# Rattus norvegicus Gpx4 – Phospholipid hydroperoxide glutathione peroxidase

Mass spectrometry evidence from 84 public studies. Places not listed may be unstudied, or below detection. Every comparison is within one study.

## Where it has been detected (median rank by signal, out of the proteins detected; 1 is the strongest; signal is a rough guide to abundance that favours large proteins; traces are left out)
- testis  #40 of 3000 (4 studies, 23 to 73)
- spermatids  #55 of 4200 (1 study)
- spermatocytes  #110 of 4300 (1 study)
- lateral septum  #430 of 3800 (1 study)
- spinal cord  #710 of 5500 (4 studies, 88 to 920)
- kidney tubules  #780 of 5900 (1 study)
- left ventricle  #820 of 5400 (1 study)
- blood  #430 of 1400 (1 study)
- urine  #520 of 1900 (1 study)
- trigeminal ganglion  #910 of 4800 (1 study)
- right ventricle  #740 of 3200 (2 studies, 690 to 790)
- right atrium  #1000 of 5700 (1 study)
- glomerulus  #1100 of 6200 (1 study)
- Sertoli cells  #930 of 4400 (1 study)
- left atrium  #1100 of 5600 (1 study)
- heart left ventricle  #940 of 3300 (4 studies, 750 to 1100)
- heart  #950 of 3100 (12 studies, middle half 760 to 1200)
- kidney  #1100 of 4000 (6 studies, 750 to 1500)
- submandibular gland  #1200 of 4700 (1 study)
- primitive heart tube  #1500 of 7100 (1 study)
- heart primordium  #1600 of 7200 (1 study)
- INS-1E cells  #1900 of 10000 (1 study)
- medial amygdala  #1300 of 4500 (1 study)
- frontal cortex  #1500 of 5800 (2 studies, 1300 to 1800)
- NR8383 cells  #1200 of 3600 (2 studies, 850 to 1600)
- hippocampus  #1400 of 4800 (7 studies, 1200 to 2100)
- liver  #1200 of 3300 (13 studies, middle half 980 to 1400)
- lung  #1500 of 5100 (3 studies, 1500 to 2400)
- muscle  #810 of 1400 (1 study)
- plantaris muscle  #730 of 1100 (1 study)
- biotube graft  #880 of 1600 (1 study)
- heart ventricle  #1000 of 2100 (1 study)
- brain  #1200 of 3100 (8 studies, middle half 1100 to 1400)
- medial prefrontal cortex  #1600 of 4500 (1 study)
- spinal dorsal horn  #980 of 1700 (1 study)
- neurointermediate lobe of pituitary  #2100 of 7400 (2 studies, 1600 to 2600)
- bone marrow mesenchymal stromal cells  #2100 of 7300 (1 study)
- oligodendrocyte precursor cells  #1400 of 3400 (1 study)
- primary hepatocytes  #1100 of 2200 (1 study)
- cerebellar white matter  #1800 of 4900 (1 study)
- thymus  #1600 of 3800 (1 study)
- INS-1 832/13 cells  #1400 of 3200 (1 study)
- spleen  #1300 of 2600 (1 study)
- neocortex  #1500 of 3300 (1 study)
- skeletal muscle  #1400 of 2600 (2 studies, 930 to 1800)
- nucleus accumbens  #2100 of 5900 (2 studies, 1900 to 2300)
- cerebellum molecular layer  #2100 of 5100 (1 study)
- cardiomyocytes  #2200 of 5500 (1 study)
- INS-1 cells  #2200 of 4600 (1 study)
- atrial cardiomyocytes  #2400 of 4400 (1 study)
- cortical neurons  #2800 of 4700 (1 study)

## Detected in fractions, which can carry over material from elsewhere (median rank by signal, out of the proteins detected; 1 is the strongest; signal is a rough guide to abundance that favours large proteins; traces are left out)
- spermatids, manchette  #74 of 1700 (1 study)
- brain, synaptic vesicles  #100 of 3200 (1 study)
- urine, extracellular vesicles  #57 of 410 (1 study)
- INS-1E cells, cytoplasm  #990 of 6800 (1 study)
- right ventricle, mitochondria  #610 of 2500 (1 study)
- frontal cortex, synaptosomes  #1100 of 6700 (1 study)

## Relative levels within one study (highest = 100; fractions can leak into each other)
- right ventricle 100, left ventricle 83, right atrium 59, left atrium 47
- testis 100, kidney 6, heart 5, liver 4, down to lung 1
- testis 100, kidney 8, skeletal muscle 3, lung 2
- testis 100, kidney 6, liver 5, brain 4
- fractions of INS-1E cells: cytoplasm 100, whole 32, membranes 12, nucleus 5

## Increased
- angiotumoroid (tumor cells plus microvascular fragments) vs tumor cell spheroid, in angiotumoroids of primary rat breast tumor cells co-cultured with adipose-derived microvascular fragments in low-attachment culture vs spheroids of primary rat breast tumor cells grown in low-attachment culture: 1.9× (n=4)
- 7-day myotubes vs undifferentiated myoblasts, in membrane-enriched fraction of rat L6 myoblast cell line differentiated into myotubes: 1.4× (n=3)

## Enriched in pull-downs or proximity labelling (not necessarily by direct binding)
- AKAP2 immunoprecipitation vs control IgG, in anti-AKAP2 immunoprecipitations from primary rat cardiac fibroblasts: quantified only in AKAP2 IP (n=3)

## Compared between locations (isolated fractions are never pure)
- synaptic vesicle fraction vs synaptosome fraction, in Rattus norvegicus brain: 2.3× higher (n=3)
- cytoplasm vs total lysate, in Rattus norvegicus INS-1E cells: 2.1× higher (n=3)
- membrane fraction vs total lysate, in Rattus norvegicus INS-1E cells: 3× lower (n=3)
- nucleus vs total lysate, in Rattus norvegicus INS-1E cells: 6.4× lower (n=3)
- kidney vs lung, in Rattus norvegicus: 4.5× higher (n=8, technical repeats)
- tubules vs glomeruli, after ex vivo perifusion, in Rattus norvegicus: 2× higher (n=3)
- left atrium vs left ventricle, in heart tissue of rats: 1.8× lower (n=3)
- lung vs kidney, in Rattus norvegicus: 3.5× lower (n=4)
- right atrium vs right ventricle, in heart tissue of rats: 1.6× lower (n=3)
- leg muscle vs kidney, in Rattus norvegicus: 2.1× lower (n=4)
- testis vs liver, both fresh frozen, in Rattus norvegicus: 44× higher (n=4)
- testis vs kidney, in Rattus norvegicus: 13× higher (n=4)
- testis vs liver, in Rattus norvegicus: 14× higher (n=3)